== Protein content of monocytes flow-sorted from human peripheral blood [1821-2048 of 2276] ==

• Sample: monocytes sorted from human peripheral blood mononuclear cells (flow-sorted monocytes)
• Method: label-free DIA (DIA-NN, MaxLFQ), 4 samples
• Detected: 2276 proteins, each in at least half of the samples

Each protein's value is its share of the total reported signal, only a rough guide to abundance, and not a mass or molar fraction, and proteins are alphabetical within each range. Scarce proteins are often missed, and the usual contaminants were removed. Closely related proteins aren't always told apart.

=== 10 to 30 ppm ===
ACO1; ACP3; ACSS1; ACTBL2; ADNP; AGA; AGO1; AGO2; AGTPBP1; AK1.
AK3; ALAD; ALG5; AMPD2; ANKRD13A; AP1G1; APOOL; AQR; ARAF; ARHGEF18.
ARID1A; ARL6IP6; ASAP1; ASH2L; BAG6; BCKDHA; BICD2; BPI; BPNT1; C19orf53.
CAMK2D; CAMK4; CCDC22; CCDC88A; CCDC93; CD2BP2; CDK5RAP3; CHTOP; CLU; CMPK1.
COMMD10; COX7A2; CSNK2A1; CST6; CWF19L1; DDX21; DENND10P1/DENND10; DENND1C; DGLUCY; DNM1L.
DOCK10; DPF2; DPP9; DRG1; DSTN; DYNC1LI2; DYNLL2; EIF2AK2; EIF2B1; EIF4A2.
ELF1; EMC4; EMG1; EPB41L3; ERAP2; ETFDH; EXOC4; FAF1; FGL2; FIP1L1.
FKBP8; FRG1; FYN; GAPVD1; GATAD2B; GFPT1; GNAQ; GORASP2; HIKESHI; HIP1.
HK2; HS1BP3; HTATSF1; IDE; IK; ILK; ISOC1; ISY1; ITGA4; KDM3B.
KIAA0930; KIF2A; KYAT3; LPCAT3; LPP; LRCH4; LUC7L3; LYPLAL1; MAP4K4; MAPRE2.
MCCC2; ME1; MFAP1; MIA3; MLF2; MOB3A; MPI; MPP1; MRPL12; MRPL37.
MSH2; MUCL1; MYH6; MYH7; NADSYN1; NAMPT; NCBP3; NCEH1; NCKAP1L; NDUFB9.
NELFA; NELFE; NFYC; NIF3L1; NOLC1; NPLOC4; NUCB2; NUDT1; NUDT16; NUP214.
NUP98; OAS2; OGA; OSBPL11; PAF1; PDCD6; PDK3; PDLIM7; PDP1; PFDN2.
PFDN5; PIK3C3; PITHD1; PLEKHF2; PML; PNKP; PNN; POLR2A; POLR2H; PPAT.
PPP6R3; PRKAA1; PRRC1; PSME3; PTPN11; Q6ZSR9 (Uncharacterized protein FLJ45252); RAB3GAP1; RAB3GAP2; RAD21; RAD50.
RANBP3; RAP1GDS1; RASAL3; RBM10; RBM15; RBM22; RDH11; REL; RETREG3; RIC8A.
RNF20; RPL18A; RPS21; RPS24; RPS4Y1; RPS6KA1; SAFB2; SAMD9; SAMM50; SART1.
SCYL1; SEC13; SEC16A; SELENOH; SF3A2; SH3GLB2; SMC4; SNRPD1; SNX1; SON.
SPAG9; SRSF10; SRSF11; SRSF4; SRSF5; STAM2; SULT1A3/SULT1A4; SULT1B1; SUPT5H; SYMPK.
TAOK3; TBC1D5; TGOLN2; THUMPD1; TOLLIP; TOMM40; TRAF3IP3; TRIP12; TUBB6; UAP1L1.
UFC1; UPP1; UQCRQ; USP15; VAC14; VAPB; VPS39; WBP2; WDFY4; WDR11.
WDR37; WDR44; XAB2; YTHDF3; ZC3H11A; ZFP91; ZNF512; ZRANB2.